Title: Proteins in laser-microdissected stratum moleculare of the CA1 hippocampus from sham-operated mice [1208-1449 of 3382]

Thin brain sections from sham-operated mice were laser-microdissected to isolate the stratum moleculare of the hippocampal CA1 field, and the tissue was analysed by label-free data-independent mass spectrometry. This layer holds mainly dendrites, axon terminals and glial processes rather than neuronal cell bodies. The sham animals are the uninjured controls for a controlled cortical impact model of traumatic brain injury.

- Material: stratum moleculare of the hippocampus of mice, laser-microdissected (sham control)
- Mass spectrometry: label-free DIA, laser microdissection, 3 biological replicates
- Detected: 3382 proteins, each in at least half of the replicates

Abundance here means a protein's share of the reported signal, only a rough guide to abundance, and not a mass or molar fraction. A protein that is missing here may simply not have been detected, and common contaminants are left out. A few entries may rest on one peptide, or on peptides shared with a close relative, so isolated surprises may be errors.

- Rdh14, Retinol dehydrogenase 14	100 ppm
- Nfu1, NFU1 iron-sulfur cluster scaffold homolog, mitochondrial	100 ppm
- Snx3, Sorting nexin-3	99 ppm
- Fgf12, Fibroblast growth factor 12	99 ppm
- Sccpdh, Saccharopine dehydrogenase-like oxidoreductase	99 ppm
- Txnrd1, Thioredoxin reductase 1, cytoplasmic	99 ppm
- Clasp2, CLIP-associating protein 2	99 ppm
- Slc25a46, Mitochondrial outer membrane protein SLC25A46	99 ppm
- Ptges3, Prostaglandin E synthase 3	99 ppm
- Adgrl1, Adhesion G protein-coupled receptor L1	99 ppm
- Vgf, Neurosecretory protein VGF	99 ppm
- Mlf2, Myeloid leukemia factor 2	98 ppm
- Acaa2, 3-ketoacyl-CoA thiolase, mitochondrial	98 ppm
- Ca7, Carbonic anhydrase 7	98 ppm
- Ppp2r5e, Serine/threonine-protein phosphatase 2A 56 kDa regulatory subunit epsilon isoform	98 ppm
- Dtna, Dystrobrevin alpha	98 ppm
- Anp32a, Acidic leucine-rich nuclear phosphoprotein 32 family member A	98 ppm
- Psmd11, 26S proteasome non-ATPase regulatory subunit 11	97 ppm
- Coasy, Bifunctional coenzyme A synthase	97 ppm
- Grin2a, Glutamate receptor ionotropic, NMDA 2A	97 ppm
- Prickle2, Prickle-like protein 2	97 ppm
- Sh3bgrl2, SH3 domain-binding glutamic acid-rich-like protein 2	97 ppm
- G6pdx, Glucose-6-phosphate 1-dehydrogenase X	97 ppm
- Ddx3x, ATP-dependent RNA helicase DDX3X	96 ppm
- Ado, 2-aminoethanethiol dioxygenase	96 ppm
- Wdr13, WD repeat-containing protein 13	96 ppm
- Ap3d1, AP-3 complex subunit delta-1	96 ppm
- Rpl5, Large ribosomal subunit protein uL18	96 ppm
- Eif5a, Eukaryotic translation initiation factor 5A-1	96 ppm
- Rgs14, Regulator of G-protein signaling 14	96 ppm
- Psma6, Proteasome subunit alpha type-6	96 ppm
- Smpd3, Sphingomyelin phosphodiesterase 3	96 ppm
- Bpnt1, 3'(2'),5'-bisphosphate nucleotidase 1	96 ppm
- Gfer, FAD-linked sulfhydryl oxidase ALR	96 ppm
- Ank3, Ankyrin-3	96 ppm
- Arpp19, cAMP-regulated phosphoprotein 19	96 ppm
- Ndufaf2, NADH dehydrogenase [ubiquinone] 1 alpha subcomplex assembly factor 2	96 ppm
- Wbp2, WW domain-binding protein 2	96 ppm
- Lancl1, Glutathione S-transferase LANCL1	96 ppm
- Ubxn6, UBX domain-containing protein 6	96 ppm
- Dgkg, Diacylglycerol kinase gamma	95 ppm
- Acadm, Medium-chain specific acyl-CoA dehydrogenase, mitochondrial	95 ppm
- Rplp0, Large ribosomal subunit protein uL10	95 ppm
- Ipo7, Importin-7	95 ppm
- Ppfia2, Liprin-alpha-2	95 ppm
- Fgf1, Fibroblast growth factor 1	94 ppm
- Gnb5, Guanine nucleotide-binding protein subunit beta-5	94 ppm
- Ociad1, OCIA domain-containing protein 1	94 ppm
- Akap5, A-kinase anchor protein 5	94 ppm
- Rpl11, Large ribosomal subunit protein uL5	94 ppm
- Trhde, Thyrotropin-releasing hormone-degrading ectoenzyme	94 ppm
- Msrb2, Methionine-R-sulfoxide reductase B2, mitochondrial	94 ppm
- Kcnip1, A-type potassium channel modulatory protein KCNIP1	94 ppm
- Gfm1, Elongation factor G, mitochondrial	94 ppm
- Anxa3, Annexin A3	93 ppm
- Ube2o, (E3-independent) E2 ubiquitin-conjugating enzyme UBE2O	93 ppm
- Yjefn3, YjeF N-terminal domain-containing protein 3	93 ppm
- Necab2, N-terminal EF-hand calcium-binding protein 2	93 ppm
- Elmod1, ELMO domain-containing protein 1	93 ppm
- Idh1, Isocitrate dehydrogenase [NADP] cytoplasmic	93 ppm
- Twf1, Twinfilin-1	93 ppm
- Pdk3, [Pyruvate dehydrogenase (acetyl-transferring)] kinase isozyme 3, mitochondrial	93 ppm
- Rps3a, Small ribosomal subunit protein eS1	93 ppm
- Jup, Junction plakoglobin	93 ppm
- Vcl, Vinculin	92 ppm
- Abcb8, Mitochondrial potassium channel ATP-binding subunit	92 ppm
- Rpl35a, Large ribosomal subunit protein eL33	92 ppm
- Srsf1, Serine/arginine-rich splicing factor 1	92 ppm
- Sacm1l, Phosphatidylinositol-3-phosphatase SAC1	92 ppm
- Rbx1, E3 ubiquitin-protein ligase RBX1	92 ppm
- Aco1, Cytoplasmic aconitate hydratase	91 ppm
- Sptb, Spectrin beta chain, erythrocytic	91 ppm
- Pitpna, Phosphatidylinositol transfer protein alpha isoform	91 ppm
- Rpl22, Large ribosomal subunit protein eL22	91 ppm
- Rpl23a, Large ribosomal subunit protein uL23	90 ppm
- Psmb8, Proteasome subunit beta type-8	90 ppm
- Rbmx, RNA-binding motif protein, X chromosome	90 ppm
- Frrs1l, DOMON domain-containing protein FRRS1L	90 ppm
- Bles03, UPF0696 protein C11orf68 homolog	90 ppm
- Tpm4, Tropomyosin alpha-4 chain	90 ppm
- Selenbp1/Selenbp2, Methanethiol oxidase	90 ppm
- Adam23, Disintegrin and metalloproteinase domain-containing protein 23	90 ppm
- Nedd4, E3 ubiquitin-protein ligase NEDD4	90 ppm
- Adss2, Adenylosuccinate synthetase isozyme 2	89 ppm
- Nos1, Nitric oxide synthase 1	89 ppm
- Psmc5, 26S proteasome regulatory subunit 8	89 ppm
- Psma4, Proteasome subunit alpha type-4	89 ppm
- Paics, Bifunctional phosphoribosylaminoimidazole carboxylase/phosphoribosylaminoimidazole succinocarboxamide synthetase	89 ppm
- Trappc5, Trafficking protein particle complex subunit 5	89 ppm
- Sipa1l1, Signal-induced proliferation-associated 1-like protein 1	89 ppm
- Eif2s1, Eukaryotic translation initiation factor 2 subunit 1	89 ppm
- Rimoc1, RAB7A-interacting MON1-CCZ1 complex subunit 1	88 ppm
- Ttyh3, Protein tweety homolog 3	88 ppm
- Eif3k, Eukaryotic translation initiation factor 3 subunit K	88 ppm
- Tf, Serotransferrin	88 ppm
- Rap1gap, Rap1 GTPase-activating protein 1	88 ppm
- Rpl26, Large ribosomal subunit protein uL24	88 ppm
- Suox, Sulfite oxidase, mitochondrial	88 ppm
- Kiaa1549, UPF0606 protein KIAA1549	88 ppm
- Slc7a14, Solute carrier family 7 member 14	88 ppm
- Gna13, Guanine nucleotide-binding protein subunit alpha-13	87 ppm
- Cul3, Cullin-3	87 ppm
- Itsn1, Intersectin-1	87 ppm
- Tomm34, Mitochondrial import receptor subunit TOM34	87 ppm
- Ankrd63, Ankyrin repeat domain-containing protein 63	87 ppm
- Rps25, Small ribosomal subunit protein eS25	87 ppm
- Fsd1, Fibronectin type III and SPRY domain-containing protein 1	87 ppm
- Agfg1, Arf-GAP domain and FG repeat-containing protein 1	87 ppm
- Fau, Ubiquitin-like FUBI-ribosomal protein eS30 fusion protein	87 ppm
- Tanc2, Protein TANC2	87 ppm
- Twf2, Twinfilin-2	87 ppm
- Cab39, Calcium-binding protein 39	87 ppm
- Kiaa1671, Uncharacterized protein KIAA1671	86 ppm
- Dhodh, Dihydroorotate dehydrogenase (quinone), mitochondrial	86 ppm
- Ptgds, Prostaglandin-H2 D-isomerase	86 ppm
- Ak5, Adenylate kinase isoenzyme 5	86 ppm
- Pycr3, Pyrroline-5-carboxylate reductase 3	86 ppm
- Bcas1, Breast carcinoma-amplified sequence 1 homolog	86 ppm
- Sh3gl1, Endophilin-A2	86 ppm
- Csnk2a2, Casein kinase II subunit alpha'	86 ppm
- Fmnl1, Formin-like protein 1	86 ppm
- Ssbp1, Single-stranded DNA-binding protein, mitochondrial	86 ppm
- S100b, Protein S100-B	86 ppm
- Lmtk3, Serine/threonine-protein kinase LMTK3	85 ppm
- Kiaa0513, Uncharacterized protein KIAA0513	85 ppm
- Epdr1, Mammalian ependymin-related protein 1	85 ppm
- Dnajb1, DnaJ homolog subfamily B member 1	85 ppm
- Rps11, Small ribosomal subunit protein uS17	85 ppm
- Rpl27, Large ribosomal subunit protein eL27	85 ppm
- Araf, Serine/threonine-protein kinase A-Raf	85 ppm
- Trim3, Tripartite motif-containing protein 3	85 ppm
- Aplp1, Amyloid beta precursor like protein 1	85 ppm
- Timm8b, Mitochondrial import inner membrane translocase subunit Tim8 B	84 ppm
- Tbca, Tubulin-specific chaperone A	84 ppm
- Zc2hc1a, Zinc finger C2HC domain-containing protein 1A	84 ppm
- Chrm1, Muscarinic acetylcholine receptor M1	84 ppm
- Cep170b, Centrosomal protein of 170 kDa protein B	84 ppm
- Nfs1, Cysteine desulfurase	84 ppm
- Eps15l1, Epidermal growth factor receptor substrate 15-like 1	84 ppm
- Col1a1, Collagen alpha-1(I) chain	84 ppm
- Lap3, Cytosol aminopeptidase	84 ppm
- Rapgef4, Rap guanine nucleotide exchange factor 4	84 ppm
- Mthfd1l, Monofunctional C1-tetrahydrofolate synthase, mitochondrial	83 ppm
- Shfl, Shiftless antiviral inhibitor of ribosomal frameshifting protein homolog	83 ppm
- Dnaja3, DnaJ homolog subfamily A member 3, mitochondrial	83 ppm
- Ppp1r2, Protein phosphatase inhibitor 2	83 ppm
- Eri3, ERI1 exoribonuclease 3	83 ppm
- Tecr, Very-long-chain enoyl-CoA reductase	83 ppm
- Etfdh, Electron transfer flavoprotein-ubiquinone oxidoreductase, mitochondrial	83 ppm
- Nudt2, Bis(5'-nucleosyl)-tetraphosphatase [asymmetrical]	83 ppm
- Slc2a3, Solute carrier family 2, facilitated glucose transporter member 3	83 ppm
- Fhl2, Four and a half LIM domains protein 2	83 ppm
- Katnb1, Katanin p80 WD40 repeat-containing subunit B1	82 ppm
- Mpst, 3-mercaptopyruvate sulfurtransferase	82 ppm
- Dctn6, Dynactin subunit 6	82 ppm
- Septin9, Septin-9	82 ppm
- Fahd2a, Oxaloacetate tautomerase Fahd2a, mitochondrial	82 ppm
- Ube2z, Ubiquitin-conjugating enzyme E2 Z	82 ppm
- Eef1d, Elongation factor 1-delta	82 ppm
- Ociad2, OCIA domain-containing protein 2	82 ppm
- Bcr, Breakpoint cluster region protein	82 ppm
- Lonp1, Lon protease homolog, mitochondrial	82 ppm
- Osbpl1a, Oxysterol-binding protein-related protein 1	82 ppm
- Snap47, Synaptosomal-associated protein 47	82 ppm
- Bcl2l13, Bcl-2-like protein 13	82 ppm
- Ddx17, Probable ATP-dependent RNA helicase DDX17	82 ppm
- Ptpn9, Tyrosine-protein phosphatase non-receptor type 9	82 ppm
- Hsd17b8, (3R)-3-hydroxyacyl-CoA dehydrogenase	82 ppm
- Ppib, Peptidyl-prolyl cis-trans isomerase B	82 ppm
- Dbt, Lipoamide acyltransferase component of branched-chain alpha-keto acid dehydrogenase complex, mitochondrial	81 ppm
- Uba5, Ubiquitin-like modifier-activating enzyme 5	81 ppm
- Sec22b, Vesicle-trafficking protein SEC22b	81 ppm
- Nat14, Probable N-acetyltransferase 14	81 ppm
- Tmx2, Thioredoxin-related transmembrane protein 2	81 ppm
- Exoc8, Exocyst complex component 8	81 ppm
- Camkk2, Calcium/calmodulin-dependent protein kinase kinase 2	80 ppm
- Prep, Prolyl endopeptidase	80 ppm
- Arl15, ADP-ribosylation factor-like protein 15	80 ppm
- Agrn, Agrin	80 ppm
- Hibadh, 3-hydroxyisobutyrate dehydrogenase, mitochondrial	80 ppm
- Strn, Striatin	80 ppm
- Tnks1bp1, 182 kDa tankyrase-1-binding protein	80 ppm
- Acot9, Acyl-coenzyme A thioesterase 9, mitochondrial	80 ppm
- Paip1, Polyadenylate-binding protein-interacting protein 1	80 ppm
- Erc1, ELKS/Rab6-interacting/CAST family member 1	80 ppm
- Ppp1cb, Serine/threonine-protein phosphatase PP1-beta catalytic subunit	79 ppm
- Nadk2, NAD kinase 2, mitochondrial	79 ppm
- Srsf7, Serine/arginine-rich splicing factor 7	79 ppm
- Wdr54, WD repeat-containing protein 54	79 ppm
- Pafah1b1, Platelet-activating factor acetylhydrolase IB subunit beta	79 ppm
- Exoc3, Exocyst complex component 3	79 ppm
- Cbr4, 3-oxoacyl-[acyl-carrier-protein] reductase	79 ppm
- Strip1, Striatin-interacting protein 1	79 ppm
- Dclk2, Serine/threonine-protein kinase DCLK2	79 ppm
- Slc4a4, Electrogenic sodium bicarbonate cotransporter 1	79 ppm
- Tln1, Talin-1	79 ppm
- Znrd2, Protein ZNRD2	79 ppm
- Ephx2, Bifunctional epoxide hydrolase 2	78 ppm
- Slc25a23, Mitochondrial adenyl nucleotide antiporter SLC25A23	78 ppm
- Syt12, Synaptotagmin-12	78 ppm
- Them4, Acyl-coenzyme A thioesterase THEM4	78 ppm
- Clu, Clusterin	78 ppm
- Armc10, Armadillo repeat-containing protein 10	78 ppm
- Micu1, Calcium uptake protein 1, mitochondrial	78 ppm
- Hnmt, Histamine N-methyltransferase	78 ppm
- Rab5c, Ras-related protein Rab-5C	78 ppm
- Slitrk5, SLIT and NTRK-like protein 5	78 ppm
- Pdk2, [Pyruvate dehydrogenase (acetyl-transferring)] kinase isozyme 2, mitochondrial	78 ppm
- Capn1, Calpain-1 catalytic subunit	77 ppm
- C2cd2l, Phospholipid transfer protein C2CD2L	77 ppm
- Clcn4, H(+)/Cl(-) exchange transporter 4	77 ppm
- Rimbp2, RIMS-binding protein 2	77 ppm
- Snd1, Staphylococcal nuclease domain-containing protein 1	77 ppm
- Diras1, GTP-binding protein Di-Ras1	77 ppm
- Rps19, Small ribosomal subunit protein eS19	77 ppm
- Uso1, General vesicular transport factor p115	77 ppm
- Hapln4, Hyaluronan and proteoglycan link protein 4	77 ppm
- Epn2, Epsin-2	77 ppm
- Adgrl3, Adhesion G protein-coupled receptor L3	77 ppm
- Vps4a, Vacuolar protein sorting-associated protein 4A	77 ppm
- Cnpy2, Protein canopy homolog 2	77 ppm
- Hnrnpl, Heterogeneous nuclear ribonucleoprotein L	77 ppm
- Chmp1a, Charged multivesicular body protein 1a	77 ppm
- Pacsin2, Protein kinase C and casein kinase substrate in neurons protein 2	76 ppm
- Huwe1, E3 ubiquitin-protein ligase HUWE1	76 ppm
- Lrpprc, Leucine-rich PPR motif-containing protein, mitochondrial	76 ppm
- Usp15, Ubiquitin carboxyl-terminal hydrolase 15	76 ppm
- Itpr1, Inositol 1,4,5-trisphosphate-gated calcium channel ITPR1	76 ppm
- Eif3a, Eukaryotic translation initiation factor 3 subunit A	76 ppm
- Rpl23, Large ribosomal subunit protein uL14	76 ppm
- Mrps16, Small ribosomal subunit protein bS16m	76 ppm
- Erp29, Endoplasmic reticulum resident protein 29	75 ppm
- Eif3e, Eukaryotic translation initiation factor 3 subunit E	75 ppm
- Map2k4, Dual specificity mitogen-activated protein kinase kinase 4	75 ppm
- Pitpnm2, Membrane-associated phosphatidylinositol transfer protein 2	75 ppm
- Ddx49, Probable ATP-dependent RNA helicase DDX49	75 ppm
- Clip2, CAP-Gly domain-containing linker protein 2	75 ppm
- Ubqln1, Ubiquilin-1	75 ppm
- Scamp1, Secretory carrier-associated membrane protein 1	75 ppm
- Cpne1, Copine-1	75 ppm
- Appl1, DCC-interacting protein 13-alpha	75 ppm
- Phpt1, 14 kDa phosphohistidine phosphatase	75 ppm